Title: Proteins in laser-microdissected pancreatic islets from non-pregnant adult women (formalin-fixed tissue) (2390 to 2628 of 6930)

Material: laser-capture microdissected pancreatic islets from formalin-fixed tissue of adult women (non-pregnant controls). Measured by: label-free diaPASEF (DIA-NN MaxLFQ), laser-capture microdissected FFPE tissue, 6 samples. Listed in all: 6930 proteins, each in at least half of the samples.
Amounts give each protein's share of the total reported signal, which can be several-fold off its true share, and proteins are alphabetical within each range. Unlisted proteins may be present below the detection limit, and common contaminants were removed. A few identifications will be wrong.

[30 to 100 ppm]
ATP-binding cassette sub-family B member 10, mitochondrial (ABCB10); sn-1-specific diacylglycerol lipase ABHD11 (ABHD11); Acyl-coenzyme A thioesterase 9, mitochondrial (ACOT9); ADAMTS-like protein 2 (ADAMTSL2); Adipocyte enhancer-binding protein 1 (AEBP1); N(4)-(beta-N-acetylglucosaminyl)-L-asparaginase (AGA); Acylglycerol kinase, mitochondrial (AGK); Delta-aminolevulinic acid dehydratase (ALAD); Dol-P-Man:Man(7)GlcNAc(2)-PP-Dol alpha-1,6-mannosyltransferase (ALG12); Arachidonate 5-lipoxygenase-activating protein (ALOX5AP); Alpha-methylacyl-CoA racemase (AMACR); AP-3 complex subunit delta-1 (AP3D1).
AP-3 complex subunit sigma-2 (AP3S2); RNA helicase aquarius (AQR); Arf-GAP with Rho-GAP domain, ANK repeat and PH domain-containing protein 1 (ARAP1); Arginase-2, mitochondrial (ARG2); Rho GTPase-activating protein 18 (ARHGAP18); Arpin (ARPIN); Asporin (ASPN); Isoaspartyl peptidase/L-asparaginase (ASRGL1); Ataxin-10 (ATXN10); Beta-1,4-galactosyltransferase 3 (B4GALT3); Bcl-2-like protein 13 (BCL2L13); BLOC-1-related complex subunit 5 (BORCS5).
Protein BUD31 homolog (BUD31); eIF5-mimic protein 1 (BZW2); Glycoprotein-N-acetylgalactosamine 3-beta-galactosyltransferase 1 (C1GALT1); Cell adhesion molecule 1 (CADM1); Calcium/calmodulin-dependent protein kinase type II subunit beta (CAMK2B); Coiled-coil domain-containing protein 22 (CCDC22); Coiled-coil domain-containing protein 9 (CCDC9); Ceramide synthase 4 (CERS4); Charged multivesicular body protein 6 (CHMP6); Calmegin (CLGN); Dual specificity protein kinase CLK2 (CLK2); Conserved oligomeric Golgi complex subunit 1 (COG1).
Conserved oligomeric Golgi complex subunit 4 (COG4); Catechol O-methyltransferase (COMT); Ubiquinone biosynthesis protein COQ9, mitochondrial (COQ9); Casein kinase II subunit alpha' (CSNK2A2); Cleavage stimulation factor subunit 3 (CSTF3); Cullin-1 (CUL1); Transmembrane ascorbate-dependent reductase CYB561 (CYB561); Cytochrome P450 20A1 (CYP20A1); Protein diaphanous homolog 1 (DIAPH1); DnaJ homolog subfamily A member 3, mitochondrial (DNAJA3); DnaJ homolog subfamily C member 10 (DNAJC10); Desmoglein-2 (DSG2).
D-aminoacyl-tRNA deacylase 1 (DTD1); Dysferlin (DYSF); Enoyl-CoA hydratase domain-containing protein 2, mitochondrial (ECHDC2); Enoyl-CoA delta isomerase 2 (ECI2); Early endosome antigen 1 (EEA1); Eukaryotic translation initiation factor 3 subunit J (EIF3J); ER membrane protein complex subunit 2 (EMC2); Mammalian ependymin-related protein 1 (EPDR1); Exocyst complex component 1 (EXOC1); Exocyst complex component 7 (EXOC7); Exosome complex component RRP41 (EXOSC4); Coagulation factor IX (F9).
Membrane protein FAM174A (FAM174A); Protein FAM98B (FAM98B); Prolyl endopeptidase FAP (FAP); Fibrinogen alpha chain (FGA); Ketosamine-3-kinase (FN3KRP); Forkhead box protein K1 (FOXK1); Glucose-6-phosphatase 2 (G6PC2); Galactocerebrosidase (GALC); Galactokinase (GALK1); Guanine nucleotide-binding protein-like 3 (GNL3); Golgin subfamily A member 4 (GOLGA4); Golgin subfamily A member 5 (GOLGA5).
Glutathione peroxidase 3 (GPX3); GRIP1-associated protein 1 (GRIPAP1); Glycogen synthase kinase-3 alpha (GSK3A); Glycogen synthase kinase-3 beta (GSK3B); Glutathione S-transferase A4 (GSTA4); HCLS1-associated protein X-1 (HAX1); Protein deacetylase HDAC6 (HDAC6); Hydroxymethylglutaryl-CoA lyase, mitochondrial (HMGCL); Hydroxymethylglutaryl-CoA synthase, cytoplasmic (HMGCS1); Non-histone chromosomal protein HMG-14 (HMGN1); High mobility group nucleosome-binding domain-containing protein 5 (HMGN5); Histamine N-methyltransferase (HNMT).
HCLS1-binding protein 3 (HS1BP3); Heat shock 70 kDa protein 4L (HSPA4L); Interferon-induced protein 44-like (IFI44L); Immunoglobulin kappa variable 3-20 (IGKV3-20); Alpha-internexin (INA); Inositol polyphosphate 1-phosphatase (INPP1); Integrator complex subunit 1 (INTS1); Integrin alpha-3 (ITGA3); Integrin beta-5 (ITGB5); Kinase D-interacting substrate of 220 kDa (KIDINS220); Importin subunit alpha-7 (KPNA6); Kynurenine--oxoglutarate transaminase 3 (KYAT3).
Laminin subunit alpha-1 (LAMA1); Leucine--tRNA ligase, mitochondrial (LARS2); Mitochondrial proton/calcium exchanger protein (LETM1); Alpha-2-macroglobulin receptor-associated protein (LRPAP1); Leucine-rich repeat-containing protein 57 (LRRC57); Leucine-rich repeat flightless-interacting protein 2 (LRRFIP2); Microtubule-associated protein 1A (MAP1A); Mitogen-activated protein kinase 9 (MAPK9); LRP chaperone MESD (MESD); Alpha-1,3-mannosyl-glycoprotein 2-beta-N-acetylglucosaminyltransferase (MGAT1); [F-actin]-monooxygenase MICAL1 (MICAL1); Muscular LMNA-interacting protein (MLIP).
Malonyl-CoA decarboxylase, mitochondrial (MLYCD); Myosin phosphatase Rho-interacting protein (MPRIP); Large ribosomal subunit protein uL15m (MRPL15); Large ribosomal subunit protein bL21m (MRPL21); Large ribosomal subunit protein uL23m (MRPL23); Large ribosomal subunit protein uL4m (MRPL4); Large ribosomal subunit protein mL43 (MRPL43); Large ribosomal subunit protein mL54 (MRPL54); Large ribosomal subunit protein bL9m (MRPL9); Small ribosomal subunit protein mS27 (MRPS27); Small ribosomal subunit protein bS6m (MRPS6); Small ribosomal subunit protein uS9m (MRPS9).
Metastasis-associated protein MTA2 (MTA2); Mitochondrial amidoxime reducing component 2 (MTARC2); Translation initiation factor IF-2, mitochondrial (MTIF2); Myotubularin-related protein 9 (MTMR9); Metaxin-1 (MTX1); Diphosphomevalonate decarboxylase (MVD); Myb-binding protein 1A (MYBBP1A); c-Myc-binding protein (MYCBP); Myosin light chain kinase, smooth muscle (MYLK); Unconventional myosin-XVIIIa (MYO18A); N-alpha-acetyltransferase 25, NatB auxiliary subunit (NAA25); Alpha-N-acetylgalactosaminidase (NAGA).
Beta-soluble NSF attachment protein (NAPB); Protein NDRG1 (NDRG1); NADH dehydrogenase [ubiquinone] iron-sulfur protein 4, mitochondrial (NDUFS4); Nectin-1 (NECTIN1); NFU1 iron-sulfur cluster scaffold homolog, mitochondrial (NFU1); NIF3-like protein 1 (NIF3L1); Nucleolar protein 4 (NOL4); Probable aminopeptidase NPEPL1 (NPEPL1); Nuclear protein localization protein 4 homolog (NPLOC4); Ribosyldihydronicotinamide dehydrogenase [quinone] (NQO2); 5'(3')-deoxyribonucleotidase, cytosolic type (NT5C); Cytosolic 5'-nucleotidase 3A (NT5C3A).
5'-nucleotidase domain-containing protein 2 (NT5DC2); NudC domain-containing protein 1 (NUDCD1); NAD-capped RNA hydrolase NUDT12 (NUDT12); Diphosphoinositol polyphosphate phosphohydrolase 2 (NUDT4); ADP-ribose pyrophosphatase, mitochondrial (NUDT9); Nuclear pore complex protein Nup160 (NUP160); OCIA domain-containing protein 2 (OCIAD2); Protein odr-4 homolog (ODR4); Oligosaccharyltransferase complex subunit OSTC (OSTC); Polyadenylate-binding protein-interacting protein 1 (PAIP1); Serine/threonine-protein kinase PAK 4 (PAK4); Mitochondrial import inner membrane translocase subunit TIM16 (PAM16).
Probable proline--tRNA ligase, mitochondrial (PARS2); PDZ and LIM domain protein 4 (PDLIM4); Na(+)/H(+) exchange regulatory cofactor NHE-RF3 (PDZK1); Serine/threonine-protein phosphatase PGAM5, mitochondrial (PGAM5); Phosphatidylinositol transfer protein alpha isoform (PITPNA); Plexin-B2 (PLXNB2); Inactive pancreatic lipase-related protein 1 (PNLIPRP1); Pinin (PNN); Patatin-like phospholipase domain-containing protein 6 (PNPLA6); Protein O-glucosyltransferase 1 (POGLUT1); DNA-directed RNA polymerases I and III subunit RPAC2 (POLR1D); Amidophosphoribosyltransferase (PPAT).
Protein phosphatase 1 regulatory subunit 14B (PPP1R14B); Protein phosphatase 1 regulatory subunit 21 (PPP1R21); Protein kinase C alpha type (PRKCA); Prostaglandin E synthase 2 (PTGES2); Rab11 family-interacting protein 1 (RAB11FIP1); Ras-related protein Rab-1B (RAB1B); Ras-related protein Rab-25 (RAB25); Ras-related protein Rab-26 (RAB26); Ras-related protein Rab-39B (RAB39B); Rab3 GTPase-activating protein catalytic subunit (RAB3GAP1); Ras-related protein Rab-4B (RAB4B); Ras-related protein Rab-8B (RAB8B).
Rap1 GTPase-GDP dissociation stimulator 1 (RAP1GDS1); Ras-interacting protein 1 (RASIP1); Retinoblastoma-binding protein 5 (RBBP5); Retinol dehydrogenase 13 (RDH13); Selenide, water dikinase 1 (SEPHS1); Serpin B9 (SERPINB9); Seizure 6-like protein 2 (SEZ6L2); Splicing factor 3A subunit 2 (SF3A2); Splicing factor 3B subunit 5 (SF3B5); N-sulphoglucosamine sulphohydrolase (SGSH); Acetyl-coenzyme A transporter 1 (SLC33A1); Choline transporter-like protein 1 (SLC44A1).
Choline transporter-like protein 2 (SLC44A2); Small integral membrane protein 20 (SMIM20); U5 small nuclear ribonucleoprotein 40 kDa protein (SNRNP40); Sorting nexin-17 (SNX17); Sorting nexin-4 (SNX4); C-Jun-amino-terminal kinase-interacting protein 4 (SPAG9); Serine/arginine-rich splicing factor 5 (SRSF5); STAM-binding protein (STAMBP); Metalloreductase STEAP4 (STEAP4); Serine/threonine-protein kinase 11-interacting protein (STK11IP); Serine/threonine-protein kinase 24 (STK24); SUN domain-containing protein 2 (SUN2).
Transcription elongation factor SPT5 (SUPT5H); Nesprin-2 (SYNE2); Synaptogyrin-3 (SYNGR3); Synaptopodin-2 (SYNPO2); TBC1 domain family member 17 (TBC1D17); Transducin beta-like protein 2 (TBL2); Thimet oligopeptidase (THOP1); THUMP domain-containing protein 1 (THUMPD1); Transmembrane protein 11, mitochondrial (TMEM11); Transmembrane protein 201 (TMEM201); Transmembrane protein 65 (TMEM65); Tropomodulin-1 (TMOD1).
Tropomodulin-3 (TMOD3); Thioredoxin-related transmembrane protein 2 (TMX2); Tensin-2 (TNS2); Tripeptidyl-peptidase 2 (TPP2); Trafficking protein particle complex subunit 6B (TRAPPC6B); CCA tRNA nucleotidyltransferase 1, mitochondrial (TRNT1); Terminal uridylyltransferase 7 (TUT7); Alpha-taxilin (TXLNA); UDP-N-acetylhexosamine pyrophosphorylase-like protein 1 (UAP1L1); Ubiquitin-conjugating enzyme E2 E1 (UBE2E1/UBE2E3/UBE2E2); Ubiquitin-conjugating enzyme E2 variant 2 (UBE2V2); Vesicle transport protein USE1 (USE1).
Ubiquitin carboxyl-terminal hydrolase 10 (USP10); Ubiquitin carboxyl-terminal hydrolase 12 (USP12); Vesicle-associated membrane protein 8 (VAMP8); Vacuolar protein sorting-associated protein 11 homolog (VPS11); Vacuolar protein sorting-associated protein 52 homolog (VPS52); Vacuolar protein sorting-associated protein 53 homolog (VPS53); WD repeat-containing protein 18 (WDR18); Serine/threonine-protein kinase WNK1 (WNK1); DNA repair protein XRCC1 (XRCC1); Tyrosine--tRNA ligase, mitochondrial (YARS2); YLP motif-containing protein 1 (YLPM1).